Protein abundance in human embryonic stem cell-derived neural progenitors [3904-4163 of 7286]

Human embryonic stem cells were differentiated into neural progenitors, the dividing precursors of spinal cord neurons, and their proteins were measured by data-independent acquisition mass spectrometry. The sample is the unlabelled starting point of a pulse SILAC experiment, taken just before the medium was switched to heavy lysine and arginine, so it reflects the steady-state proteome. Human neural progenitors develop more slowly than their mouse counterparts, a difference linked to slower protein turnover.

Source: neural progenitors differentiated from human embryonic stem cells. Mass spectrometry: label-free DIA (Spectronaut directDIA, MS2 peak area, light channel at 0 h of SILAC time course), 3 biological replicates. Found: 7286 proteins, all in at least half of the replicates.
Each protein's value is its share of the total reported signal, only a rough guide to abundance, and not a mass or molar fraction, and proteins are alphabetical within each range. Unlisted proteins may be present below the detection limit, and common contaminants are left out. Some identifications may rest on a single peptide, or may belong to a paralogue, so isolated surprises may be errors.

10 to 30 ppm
• ACY1, Aminoacylase-1
• AGTPBP1, Cytosolic carboxypeptidase 1
• AHCYL2, Adenosylhomocysteinase 3
• AKAP1, A-kinase anchor protein 1, mitochondrial
• AKT1, RAC-alpha serine/threonine-protein kinase
• AKT2, RAC-beta serine/threonine-protein kinase
• AMOTL1, Angiomotin-like protein 1
• ANAPC2, Anaphase-promoting complex subunit 2
• ANK3, Ankyrin-3
• ANKLE2, Ankyrin repeat and LEM domain-containing protein 2
• ANO10, Anoctamin-10
• AP3S2, AP-3 complex subunit sigma-2
• APLP2, Amyloid beta precursor like protein 2
• APP, Amyloid-beta precursor protein
• APPL1, DCC-interacting protein 13-alpha
• ARL6IP6, ADP-ribosylation factor-like protein 6-interacting protein 6
• ASCC2, Activating signal cointegrator 1 complex subunit 2
• ASF1A, Histone chaperone ASF1A
• ATF7IP, Activating transcription factor 7-interacting protein 1
• ATP6V0A1, V-type proton ATPase 116 kDa subunit a 1
• ATXN2, Ataxin-2
• BBLN, Bublin coiled-coil protein
• BCAM, Basal cell adhesion molecule
• BCL2L1, Bcl-2-like protein 1
• BCS1L, Mitochondrial chaperone BCS1
• BRD7, Bromodomain-containing protein 7
• BTRC, F-box/WD repeat-containing protein 1A
• C2orf49, Ashwin
• CBX8, Chromobox protein homolog 8
• CDYL, Chromodomain Y-like protein
• CHCHD1, Small ribosomal subunit protein mS37
• CHN1, N-chimaerin
• CHST14, Carbohydrate sulfotransferase 14
• CLCN7, H(+)/Cl(-) exchange transporter 7
• CLTCL1, Clathrin heavy chain 2
• CLU, Clusterin
• CNNM3, Metal transporter CNNM3
• CNOT11, CCR4-NOT transcription complex subunit 11
• COASY, Bifunctional coenzyme A synthase
• COG8, Conserved oligomeric Golgi complex subunit 8
• COMMD9, COMM domain-containing protein 9
• COQ6, Ubiquinone biosynthesis monooxygenase COQ6, mitochondrial
• CPNE2, Copine-2
• CRBN, Protein cereblon
• CSNK1G2, Casein kinase I isoform gamma-2
• CSRP1, Cysteine and glycine-rich protein 1
• CUEDC2, CUE domain-containing protein 2
• CWF19L2, CWF19-like protein 2
• CYP20A1, Cytochrome P450 20A1
• CYTH2, Cytohesin-2
• DBR1, Lariat debranching enzyme
• DCAF1, DDB1- and CUL4-associated factor 1
• DDA1, DET1- and DDB1-associated protein 1
• DDX51, ATP-dependent RNA helicase DDX51
• DENND2B, DENN domain-containing protein 2B
• DGUOK, Deoxyguanosine kinase, mitochondrial
• DHTKD1, 2-oxoadipate dehydrogenase complex component E1
• DHX32, Putative pre-mRNA-splicing factor ATP-dependent RNA helicase DHX32
• DIS3L2, DIS3-like exonuclease 2
• DNM1, Dynamin-1
• DOHH, Deoxyhypusine hydroxylase
• DPH3, Diphthamide biosynthesis protein 3
• EBF3, Transcription factor COE3
• EIF1B, Eukaryotic translation initiation factor 1b
• EIF2AK4, eIF-2-alpha kinase GCN2
• ELOA, Elongin-A
• ELOF1, Transcription elongation factor 1 homolog
• EMC4, ER membrane protein complex subunit 4
• EMC6, ER membrane protein complex subunit 6
• ERAP1, Endoplasmic reticulum aminopeptidase 1
• ERI1, 3'-5' exoribonuclease 1
• ESYT2, Extended synaptotagmin-2
• ETNK1, Ethanolamine kinase 1
• EXOC6B, Exocyst complex component 6B
• EXTL2, Exostosin-like 2
• F11R, Junctional adhesion molecule A
• FAM114A2, Protein FAM114A2
• FAM98A, Protein FAM98A
• FASTKD5, FAST kinase domain-containing protein 5, mitochondrial
• FGFR3, Fibroblast growth factor receptor 3
• FHL2, Four and a half LIM domains protein 2
• FKBP1A, Peptidyl-prolyl cis-trans isomerase FKBP1A
• FLCN, Folliculin
• FMC1, Protein FMC1 homolog
• FNBP1, Formin-binding protein 1
• FNBP4, Formin-binding protein 4
• FSD1, Fibronectin type III and SPRY domain-containing protein 1
• FSTL1, Follistatin-related protein 1
• FTL, Ferritin light chain
• FUT8, Alpha-(1,6)-fucosyltransferase
• FXYD6, FXYD domain-containing ion transport regulator 6
• GALNT4, Polypeptide N-acetylgalactosaminyltransferase 4
• GEMIN8, Gem-associated protein 8
• GOLGA4, Golgin subfamily A member 4
• GPCPD1, Glycerophosphocholine phosphodiesterase GPCPD1
• GREB1L, GREB1-like protein
• GSDME, Gasdermin-E
• GYG2, Glycogenin-2
• H1-6, Histone H1t
• HAUS1, HAUS augmin-like complex subunit 1
• HEATR6, HEAT repeat-containing protein 6
• HIC2, Hypermethylated in cancer 2 protein
• HIRIP3, HIRA-interacting protein 3
• HMGN5, High mobility group nucleosome-binding domain-containing protein 5
• HRAS, GTPase HRas
• HSPA12A, Heat shock 70 kDa protein 12A
• HSPG2, Basement membrane-specific heparan sulfate proteoglycan core protein
• IDH3B, Isocitrate dehydrogenase [NAD] subunit beta, mitochondrial
• INTS8, Integrator complex subunit 8
• IQSEC1, IQ motif and SEC7 domain-containing protein 1
• ITGA5, Integrin alpha-5
• ITPA, Inosine triphosphate pyrophosphatase
• JAGN1, Protein jagunal homolog 1
• KDM2A, Lysine-specific demethylase 2A
• KDM5B, Lysine-specific demethylase 5B
• KDM5C, Lysine-specific demethylase 5C
• KRAS, GTPase KRas
• KRI1, Protein KRI1 homolog
• LAMTOR2, Ragulator complex protein LAMTOR2
• LGALSL, Galectin-related protein
• LIG4, DNA ligase 4
• LRRFIP1, Leucine-rich repeat flightless-interacting protein 1
• LYRM2, LYR motif-containing protein 2
• MAPKAP1, Target of rapamycin complex 2 subunit MAPKAP1
• MCCC1, Methylcrotonoyl-CoA carboxylase subunit alpha, mitochondrial
• ME1, NADP-dependent malic enzyme
• MED1, Mediator of RNA polymerase II transcription subunit 1
• MED15, Mediator of RNA polymerase II transcription subunit 15
• MED25, Mediator of RNA polymerase II transcription subunit 25
• METTL14, N(6)-adenosine-methyltransferase non-catalytic subunit METTL14
• MGST3, Glutathione S-transferase 3, mitochondrial
• MLLT11, Protein AF1q
• MOB3B, MOB kinase activator 3B
• MOCS3, Adenylyltransferase and sulfurtransferase MOCS3
• MORC3, MORC family CW-type zinc finger protein 3
• MPZL1, Myelin protein zero-like protein 1
• MRGBP, MRG/MORF4L-binding protein
• MRPL20, Large ribosomal subunit protein bL20m
• MRPL48, Large ribosomal subunit protein mL48
• MRPL53, Large ribosomal subunit protein mL53
• MRPL54, Large ribosomal subunit protein mL54
• MRPS14, Small ribosomal subunit protein uS14m
• MTPAP, Poly(A) RNA polymerase, mitochondrial
• NBN, Nibrin
• NCDN, Neurochondrin
• NCKIPSD, NCK-interacting protein with SH3 domain
• NDUFB7, NADH dehydrogenase [ubiquinone] 1 beta subcomplex subunit 7
• NEXN, Nexilin
• NHEJ1, Non-homologous end-joining factor 1
• NIBAN2, Protein Niban 2
• NIPBL, Nipped-B-like protein
• NME3, Nucleoside diphosphate kinase 3
• NR2F6, Nuclear receptor subfamily 2 group F member 6
• NSRP1, Nuclear speckle splicing regulatory protein 1
• OSBPL9, Oxysterol-binding protein-related protein 9
• P3H2, Prolyl 3-hydroxylase 2
• PATZ1, POZ-, AT hook-, and zinc finger-containing protein 1
• PDIA5, Protein disulfide-isomerase A5
• PDRG1, p53 and DNA damage-regulated protein 1
• PEX3, Peroxisomal biogenesis factor 3
• PIP4K2C, Phosphatidylinositol 5-phosphate 4-kinase type-2 gamma
• PKNOX1, Homeobox protein PKNOX1
• PLCD1, 1-phosphatidylinositol 4,5-bisphosphate phosphodiesterase delta-1
• PLPP3, Phospholipid phosphatase 3
• POFUT2, GDP-fucose protein O-fucosyltransferase 2
• POGLUT3, Protein O-glucosyltransferase 3
• POLE, DNA polymerase epsilon catalytic subunit A
• POLR2J, DNA-directed RNA polymerase II subunit RPB11-a
• PPP1R2, Protein phosphatase inhibitor 2
• PRDM8, PR domain zinc finger protein 8
• PRRC2B, Protein PRRC2B
• PSMC3IP, Homologous-pairing protein 2 homolog
• PSMG3, Proteasome assembly chaperone 3
• PTGES2, Prostaglandin E synthase 2
• PTGR3, Prostaglandin reductase 3
• PTPN12, Tyrosine-protein phosphatase non-receptor type 12
• PXDN, Peroxidasin homolog
• PXN, Paxillin
• RAB28, Ras-related protein Rab-28
• RABGGTA, Geranylgeranyl transferase type-2 subunit alpha
• RABL2A/RABL2B, Rab-like protein 2A
• RALGAPB, Ral GTPase-activating protein subunit beta
• RARS2, Probable arginine--tRNA ligase, mitochondrial
• RBBP6, E3 ubiquitin-protein ligase RBBP6
• RC3H1, Roquin-1
• RELA, Transcription factor p65
• RER1, Protein RER1
• RHBDD2, Rhomboid domain-containing protein 2
• RNGTT, mRNA-capping enzyme
• RPF1, Ribosome production factor 1
• RPRD2, Regulation of nuclear pre-mRNA domain-containing protein 2
• RPS19BP1, Active regulator of SIRT1
• RRAS, Ras-related protein R-Ras
• RSL24D1, Probable ribosome biogenesis protein RLP24
• RWDD1, RWD domain-containing protein 1
• RWDD4, RWD domain-containing protein 4
• RXRA, Retinoic acid receptor RXR-alpha
• SAMD1, Sterile alpha motif domain-containing protein 1
• SARDH, Sarcosine dehydrogenase, mitochondrial
• SETD1A, Histone-lysine N-methyltransferase SETD1A
• SLC12A4, Solute carrier family 12 member 4
• SMG8, Nonsense-mediated mRNA decay factor SMG8
• SNIP1, Smad nuclear-interacting protein 1
• SNX18, Sorting nexin-18
• SNX4, Sorting nexin-4
• SORBS2, Sorbin and SH3 domain-containing protein 2
• SP1, Transcription factor Sp1
• SP3, Transcription factor Sp3
• SPARC, SPARC
• SPG21, Maspardin
• SPOUT1, 28S rRNA (uridine-N(3))-methyltransferase
• SPRYD4, SPRY domain-containing protein 4
• SPTLC2, Serine palmitoyltransferase 2
• SPTY2D1, Protein SPT2 homolog
• SRFBP1, Serum response factor-binding protein 1
• SRGAP2, SLIT-ROBO Rho GTPase-activating protein 2
• SS18, Protein SSXT
• STAMBP, STAM-binding protein
• STAT3, Signal transducer and activator of transcription 3
• STEEP1, STING ER exit protein
• SURF1, Surfeit locus protein 1
• SURF2, Surfeit locus protein 2
• TACC2, Transforming acidic coiled-coil-containing protein 2
• TACO1, Translational activator of cytochrome c oxidase 1
• TARS2, Threonine--tRNA ligase, mitochondrial
• TBC1D17, TBC1 domain family member 17
• TBC1D4, TBC1 domain family member 4
• TBC1D9B, TBC1 domain family member 9B
• TIPIN, TIMELESS-interacting protein
• TK1, Thymidine kinase, cytosolic
• TMEM128, Transmembrane protein 128
• TMEM201, Transmembrane protein 201
• TMEM214, Transmembrane protein 214
• TMEM65, Transmembrane protein 65
• TMUB1, Transmembrane and ubiquitin-like domain-containing protein 1
• TOX3, TOX high mobility group box family member 3
• TRAF6, TNF receptor-associated factor 6
• TSEN15, tRNA-splicing endonuclease subunit Sen15
• TSTD1, Thiosulfate:glutathione sulfurtransferase
• TTC9C, Tetratricopeptide repeat protein 9C
• TTL, Tubulin--tyrosine ligase
• TUSC2, Tumor suppressor candidate 2
• UBE2H, Ubiquitin-conjugating enzyme E2 H
• UNC119, Protein unc-119 homolog A
• USP28, Ubiquitin carboxyl-terminal hydrolase 28
• VPS26B, Vacuolar protein sorting-associated protein 26B
• VPS35L, VPS35 endosomal protein-sorting factor-like
• VPS52, Vacuolar protein sorting-associated protein 52 homolog
• VTI1A, Vesicle transport through interaction with t-SNAREs homolog 1A
• WASF3, Actin-binding protein WASF3
• WDR41, WD repeat-containing protein 41
• WDR44, WD repeat-containing protein 44
• WDR55, WD repeat-containing protein 55
• XPO4, Exportin-4
• ZBTB33, Transcriptional regulator Kaiso
• ZFYVE16, Zinc finger FYVE domain-containing protein 16
• ZNF532, Zinc finger protein 532
• ZNF609, Zinc finger protein 609
• ZNF618, Zinc finger protein 618
• ZSCAN32, Zinc finger and SCAN domain-containing protein 32